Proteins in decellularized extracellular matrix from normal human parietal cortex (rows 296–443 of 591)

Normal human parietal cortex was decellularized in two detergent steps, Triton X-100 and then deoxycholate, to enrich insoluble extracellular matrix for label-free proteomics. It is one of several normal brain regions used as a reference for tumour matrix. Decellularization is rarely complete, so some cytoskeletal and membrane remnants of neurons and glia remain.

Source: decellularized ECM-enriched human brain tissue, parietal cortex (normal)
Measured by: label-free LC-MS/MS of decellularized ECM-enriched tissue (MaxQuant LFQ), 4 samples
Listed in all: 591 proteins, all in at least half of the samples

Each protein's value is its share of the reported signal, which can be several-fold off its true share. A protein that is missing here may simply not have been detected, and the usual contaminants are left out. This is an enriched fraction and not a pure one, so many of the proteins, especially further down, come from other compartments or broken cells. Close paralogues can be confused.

Alanine--tRNA ligase, cytoplasmic (AARS1): 180 ppm, known location: cytoplasm and nucleus; Cytochrome b-c1 complex subunit Rieske, mitochondrial (UQCRFS1/UQCRFS1P1): 180 ppm, detected in 3 of 4, known location: mitochondrion; Catenin beta-1 (CTNNB1): 180 ppm, detected in 3 of 4, known location: cytoplasm and nucleus; Ankyrin-3 (ANK3): 180 ppm, known location: cytoplasm and cytoskeleton; Extended synaptotagmin-1 (ESYT1): 180 ppm, known location: endoplasmic reticulum and cell membrane; Serine/threonine-protein phosphatase PP1-beta catalytic subunit (PPP1CB/PPP1CC/PPP1CA): 180 ppm, known location: cytoplasm and nucleus; Large ribosomal subunit protein eL6 (RPL6): 180 ppm, known location: cytoplasm and cytosol; ATP synthase F(1) complex subunit gamma, mitochondrial (ATP5F1C): 180 ppm, known location: mitochondrion; NAD-dependent protein deacetylase sirtuin-2 (SIRT2): 180 ppm, known location: nucleus and cytoplasm; Small ribosomal subunit protein uS3 (RPS3): 170 ppm, detected in 3 of 4, known location: cytoplasm and nucleus; Unconventional myosin-Ic (MYO1C): 170 ppm, known location: cytoplasm and nucleus; Ras/Rap GTPase-activating protein SynGAP (SYNGAP1): 170 ppm, detected in 3 of 4; Coatomer subunit alpha (COPA): 170 ppm, detected in 3 of 4, known location: cytoplasm and Golgi; Small ribosomal subunit protein RACK1 (RACK1): 160 ppm, detected in 3 of 4, known location: cell membrane and cytoplasm; Synaptojanin-1 (SYNJ1): 160 ppm, detected in 3 of 4, known location: cytoplasm and perinuclear region; ATP-dependent RNA helicase A (DHX9): 160 ppm, detected in 3 of 4, known location: nucleus and nucleoplasm; Alpha-centractin (ACTR1A): 160 ppm, known location: cytoplasm and cytoskeleton; Phosphoglycerate kinase 1 (PGK1): 160 ppm, known location: cytoplasm and cytosol; Splicing factor, proline- and glutamine-rich (SFPQ): 160 ppm, detected in 3 of 4, known location: nucleus and cytoplasm; Guanine nucleotide-binding protein G(s) subunit alpha isoforms short (GNAS): 160 ppm, known location: cell membrane; Calcineurin subunit B type 1 (PPP3R1): 160 ppm, detected in 3 of 4, known location: cytoplasm and cytosol; Four and a half LIM domains protein 1 (FHL1): 160 ppm, known location: cytoplasm and nucleus; ATP-dependent RNA helicase DDX3X (DDX3X): 160 ppm, known location: cell membrane and nucleus; Mitochondrial glutamate carrier 1 (SLC25A22): 160 ppm, detected in 3 of 4, known location: mitochondrion.
Stomatin (STOM): 150 ppm, known location: cell membrane and cytoplasm; Fructose-bisphosphate aldolase A (ALDOA): 150 ppm, known location: cytoplasm and myofibril; Heterogeneous nuclear ribonucleoproteins C1/C2 (HNRNPC/HNRNPCL4/HNRNPCL1/…): 150 ppm, known location: nucleus; Serine/threonine-protein phosphatase 2A catalytic subunit beta isoform (PPP2CB): 150 ppm, known location: cytoplasm and nucleus; Rho-related GTP-binding protein RhoG (RHOG): 150 ppm, known location: cell membrane; Histone H3.3 (H3-3A/H3-5/H3C15/…): 150 ppm, detected in 2 of 4, known location: nucleus and chromosome; Triosephosphate isomerase (TPI1): 150 ppm, detected in 3 of 4, known location: cytoplasm; Bifunctional purine biosynthesis protein ATIC (ATIC): 140 ppm, detected in 3 of 4, known location: cytoplasm and cytosol; WD repeat-containing protein 37 (WDR37): 140 ppm, detected in 3 of 4, known location: cytoplasm and nucleus; Peroxiredoxin-2 (PRDX2): 140 ppm, known location: cytoplasm; Mitochondrial carrier homolog 2 (MTCH2): 140 ppm, detected in 3 of 4, known location: mitochondrion; T-complex protein 1 subunit beta (CCT2): 140 ppm, known location: cytoplasm; Small ribosomal subunit protein uS4 (RPS9): 140 ppm, known location: cytoplasm and nucleus; Phosphatidate cytidylyltransferase 2 (CDS2): 140 ppm, detected in 3 of 4, known location: endoplasmic reticulum; Immunoglobulin superfamily member 8 (IGSF8): 140 ppm, detected in 3 of 4, known location: cell membrane; Eukaryotic translation initiation factor 4H (EIF4H): 140 ppm, known location: cytoplasm and perinuclear region; S-adenosylhomocysteine hydrolase-like protein 1 (AHCYL1/AHCYL2): 140 ppm, known location: endoplasmic reticulum and cytoplasm; Septin-11 (SEPTIN11): 140 ppm, detected in 3 of 4, known location: cytoplasm and cytoskeleton; Spliceosome RNA helicase DDX39B (DDX39B): 140 ppm, known location: nucleus and cytoplasm; Cysteine-rich protein 2 (CRIP2): 140 ppm, detected in 3 of 4; Galectin-1 (LGALS1): 140 ppm, detected in 3 of 4, known location: secreted and extracellular space; Clathrin coat assembly protein AP180 (SNAP91): 140 ppm, known location: cell membrane and membrane; X-ray repair cross-complementing protein 5 (XRCC5): 140 ppm, detected in 3 of 4, known location: nucleus and nucleolus; Cyclin-dependent kinase 5 (CDK5): 130 ppm, detected in 3 of 4, known location: cytoplasm and nucleus.
Tubulin alpha-8 chain (TUBA8): 130 ppm, detected in 3 of 4, known location: cytoplasm and cytoskeleton; Heterogeneous nuclear ribonucleoprotein R (HNRNPR): 130 ppm, detected in 3 of 4, known location: nucleus and microsome; UMP-CMP kinase (CMPK1): 130 ppm, known location: nucleus and cytoplasm; Tensin-1 (TNS1): 130 ppm, known location: cell surface and cell junction; Mitogen-activated protein kinase 1 (MAPK1): 130 ppm, detected in 3 of 4, known location: cytoplasm and cytoskeleton; Protein disulfide-isomerase A3 (PDIA3): 130 ppm, detected in 3 of 4, known location: endoplasmic reticulum and melanosome; A-kinase anchor protein 12 (AKAP12): 130 ppm, detected in 3 of 4, known location: cytoplasm and cell cortex; NADH dehydrogenase [ubiquinone] 1 alpha subcomplex subunit 9, mitochondrial (NDUFA9): 130 ppm, known location: mitochondrion; T-complex protein 1 subunit gamma (CCT3): 130 ppm, detected in 3 of 4, known location: cytoplasm; AP-3 complex subunit delta-1 (AP3D1): 130 ppm, detected in 3 of 4, known location: cytoplasm and Golgi; Serine/arginine-rich splicing factor 7 (SRSF7): 130 ppm, known location: nucleus and cytoplasm; Nuclear mitotic apparatus protein 1 (NUMA1): 130 ppm, known location: nucleus and nucleoplasm; DNA-dependent protein kinase catalytic subunit (PRKDC): 130 ppm, detected in 3 of 4, known location: nucleus and nucleolus; Serine/threonine-protein phosphatase 2A activator (PTPA): 130 ppm, detected in 3 of 4, known location: cytoplasm and nucleus; Dolichyl-diphosphooligosaccharide--protein glycosyltransferase subunit 1 (RPN1): 130 ppm, detected in 3 of 4, known location: endoplasmic reticulum and melanosome; Dynactin subunit 1 (DCTN1): 120 ppm, detected in 3 of 4, known location: cytoplasm and cytoskeleton; Ras-related protein Rap-1b (RAP1B/RAP1BL/RAP1A): 120 ppm, known location: cell membrane and cytoplasm; Large ribosomal subunit protein eL14 (RPL14): 120 ppm, detected in 3 of 4, known location: cytoplasm; Succinyl-CoA:3-ketoacid coenzyme A transferase 1, mitochondrial (OXCT1): 120 ppm, detected in 3 of 4, known location: mitochondrion; Heat shock 70 kDa protein 4L (HSPA4L): 120 ppm, detected in 3 of 4, known location: cytoplasm and nucleus; AP-3 complex subunit beta-2 (AP3B2): 120 ppm, detected in 3 of 4, known location: cytoplasmic vesicle and clathrin-coated vesicle membrane; Dual specificity mitogen-activated protein kinase kinase 1 (MAP2K1): 120 ppm, known location: cytoplasm and cytoskeleton; Aspartate aminotransferase, mitochondrial (GOT2): 120 ppm, known location: mitochondrion and cell membrane; Rho guanine nucleotide exchange factor 2 (ARHGEF2): 120 ppm, known location: cytoplasm and cytoskeleton.
Guanine nucleotide-binding protein G(q) subunit alpha (GNAQ): 120 ppm, known location: cell membrane and Golgi; Cytoplasmic dynein 1 light intermediate chain 2 (DYNC1LI2): 120 ppm, detected in 3 of 4, known location: cytoplasm and cytoskeleton; AP2-associated protein kinase 1 (AAK1): 110 ppm, known location: cell membrane and membrane; Gamma-enolase (ENO2): 110 ppm, detected in 2 of 4, known location: cytoplasm and cell membrane; Drebrin (DBN1): 110 ppm, detected in 3 of 4, known location: cytoplasm and cell projection; Histone H1.0 (H1-0): 110 ppm, known location: nucleus and chromosome; Large ribosomal subunit protein eL13 (RPL13): 110 ppm, known location: cytoplasm; Signal transducer and activator of transcription 3 (STAT3): 110 ppm, known location: cytoplasm and nucleus; Annexin A6 (ANXA6): 110 ppm, known location: cytoplasm and melanosome; T-complex protein 1 subunit zeta (CCT6A): 110 ppm, detected in 3 of 4, known location: cytoplasm; CB1 cannabinoid receptor-interacting protein 1 (CNRIP1): 110 ppm, detected in 3 of 4; AP-1 complex subunit beta-1 (AP1B1): 110 ppm, detected in 3 of 4, known location: Golgi and cytoplasmic vesicle; Endoplasmin (HSP90B1): 110 ppm, detected in 2 of 4, known location: endoplasmic reticulum and sarcoplasmic reticulum lumen; Stress-70 protein, mitochondrial (HSPA9): 110 ppm, detected in 3 of 4, known location: mitochondrion and nucleus; Solute carrier family 2, facilitated glucose transporter member 1 (SLC2A1): 100 ppm, known location: cell membrane and melanosome; Large ribosomal subunit protein uL30 (RPL7): 100 ppm, known location: cytoplasm; Large ribosomal subunit protein eL27 (RPL27): 100 ppm, detected in 3 of 4, known location: cytoplasm and cytosol; Dihydropyrimidinase-related protein 3 (DPYSL3): 100 ppm, detected in 3 of 4, known location: cytoplasm and cell projection; Adenylate kinase isoenzyme 1 (AK1): 100 ppm, detected in 3 of 4, known location: cytoplasm; Septin-6 (SEPTIN6): 100 ppm, detected in 3 of 4, known location: cytoplasm and cytoskeleton; Caveolae-associated protein 2 (CAVIN2): 100 ppm, detected in 3 of 4, known location: cytoplasm and cytosol; Myosin-11 (MYH11): 100 ppm, detected in 3 of 4, known location: melanosome; Tight junction protein 1 (TJP1): 100 ppm, known location: cell membrane and cell junction; Pyruvate carboxylase, mitochondrial (PC): 99 ppm, detected in 3 of 4, known location: mitochondrion.
Coatomer subunit gamma-1 (COPG1): 99 ppm, known location: cytoplasm and Golgi; Hyaluronan and proteoglycan link protein 1 (HAPLN1): 99 ppm, detected in 3 of 4, known location: secreted and extracellular space; Laminin subunit alpha-4 (LAMA4): 99 ppm, detected in 3 of 4, known location: secreted and extracellular space; ATP synthase peripheral stalk subunit b, mitochondrial (ATP5PB): 99 ppm, detected in 3 of 4, known location: mitochondrion; ATP-dependent RNA helicase DDX1 (DDX1): 98 ppm, detected in 3 of 4, known location: nucleus and cytoplasm; Dynamin-like GTPase OPA1, mitochondrial (OPA1): 98 ppm, detected in 3 of 4, known location: mitochondrion; Coronin-2B (CORO2B): 98 ppm, detected in 3 of 4, known location: cytoplasm and cytoskeleton; MAGUK p55 subfamily member 2 (MPP2/PALS2): 98 ppm, detected in 3 of 4, known location: cytoplasm and cytoskeleton; RNA-binding protein FUS (FUS): 97 ppm, known location: nucleus; Elongation factor 1-gamma (EEF1G): 97 ppm; Importin subunit beta-1 (KPNB1): 97 ppm, known location: cytoplasm and nucleus; Transcription intermediary factor 1-beta (TRIM28): 97 ppm, detected in 3 of 4, known location: nucleus; Contactin-associated protein 1 (CNTNAP1): 96 ppm, known location: membrane and cell junction; Utrophin (UTRN): 96 ppm, detected in 3 of 4, known location: postsynaptic cell membrane and cytoplasm; Serine-threonine kinase receptor-associated protein (STRAP): 95 ppm, detected in 3 of 4, known location: cytoplasm and nucleus; Myosin light polypeptide 6 (MYL6): 94 ppm, detected in 3 of 4; ATP-citrate synthase (ACLY): 93 ppm, detected in 3 of 4, known location: cytoplasm and cytosol; Mammalian ependymin-related protein 1 (EPDR1): 92 ppm, known location: lysosome and secreted; Sodium-driven chloride bicarbonate exchanger (SLC4A10): 92 ppm, detected in 3 of 4, known location: basolateral cell membrane and apical cell membrane; Large ribosomal subunit protein eL15 (RPL15): 92 ppm, detected in 3 of 4, known location: cytoplasm; Chloride intracellular channel protein 4 (CLIC4): 90 ppm, detected in 3 of 4, known location: cytoplasm and cytoskeleton; Active breakpoint cluster region-related protein (ABR): 90 ppm, detected in 3 of 4, known location: cell projection and dendritic spine; Thioredoxin-like protein 1 (TXNL1): 89 ppm, detected in 3 of 4, known location: cytoplasm and nucleus; Small ribosomal subunit protein uS5 (RPS2): 89 ppm, known location: cytoplasm and nucleus.
Cytochrome c oxidase subunit 6B1 (COX6B1): 89 ppm, known location: mitochondrion; Cytoplasmic FMR1-interacting protein 1 (CYFIP1): 88 ppm, known location: cytoplasm and perinuclear region; Very-long-chain 3-oxoacyl-CoA reductase (HSD17B12): 86 ppm, known location: endoplasmic reticulum; Contactin-1 (CNTN1): 86 ppm, known location: cell membrane; Homer protein homolog 1 (HOMER1): 85 ppm, detected in 3 of 4, known location: cytoplasm and postsynaptic density; Signal transducer and activator of transcription 1-alpha/beta (STAT1): 85 ppm, detected in 3 of 4, known location: cytoplasm and nucleus; Prostaglandin-H2 D-isomerase (PTGDS): 84 ppm, detected in 2 of 4, known location: rough endoplasmic reticulum and nucleus; Catenin alpha-2 (CTNNA2): 83 ppm, detected in 3 of 4, known location: cell membrane and cytoplasm; Ganglioside-induced differentiation-associated protein 1-like 1 (GDAP1L1): 82 ppm; Phosphatidylinositol 5-phosphate 4-kinase type-2 alpha (PIP4K2A): 82 ppm, detected in 3 of 4, known location: cell membrane and nucleus; Guanine nucleotide-binding protein-like 1 (GNL1): 82 ppm; Kinesin-1 heavy chain (KIF5B): 79 ppm, detected in 2 of 4, known location: cytoplasm and cytoskeleton; Exportin-1 (XPO1): 79 ppm, known location: cytoplasm and nucleus; Membrane-associated progesterone receptor component 1 (PGRMC1): 79 ppm, detected in 3 of 4, known location: microsome membrane and smooth endoplasmic reticulum membrane; Large ribosomal subunit protein uL10 (RPLP0/RPLP0P6): 79 ppm, detected in 3 of 4, known location: nucleus and cytoplasm; Ras GTPase-activating-like protein IQGAP1 (IQGAP1): 78 ppm, detected in 3 of 4, known location: cell membrane and nucleus; Core histone macro-H2A.1 (MACROH2A1): 78 ppm, detected in 3 of 4, known location: nucleus and chromosome; Moesin (MSN): 76 ppm, detected in 3 of 4, known location: cell membrane and cytoplasm; Lon protease homolog, mitochondrial (LONP1): 76 ppm, detected in 3 of 4, known location: mitochondrion; Sideroflexin-1 (SFXN1): 76 ppm, detected in 2 of 4, known location: mitochondrion; Flavin reductase (NADPH) (BLVRB): 76 ppm, detected in 3 of 4, known location: cytoplasm; Programmed cell death 6-interacting protein (PDCD6IP): 75 ppm, known location: cytoplasm and cytosol; LanC-like protein 2 (LANCL2): 75 ppm, detected in 3 of 4, known location: nucleus and cytoplasm; Caskin-1 (CASKIN1): 74 ppm, detected in 3 of 4, known location: cytoplasm.
NADH dehydrogenase [ubiquinone] iron-sulfur protein 2, mitochondrial (NDUFS2): 74 ppm, detected in 3 of 4, known location: mitochondrion; Actin-related protein 3 (ACTR3): 72 ppm, detected in 3 of 4, known location: cytoplasm and cytoskeleton; Isocitrate dehydrogenase [NAD] subunit beta, mitochondrial (IDH3B): 72 ppm, detected in 3 of 4, known location: mitochondrion; 2-oxoglutarate dehydrogenase-like, mitochondrial (OGDHL): 72 ppm, detected in 3 of 4, known location: mitochondrion.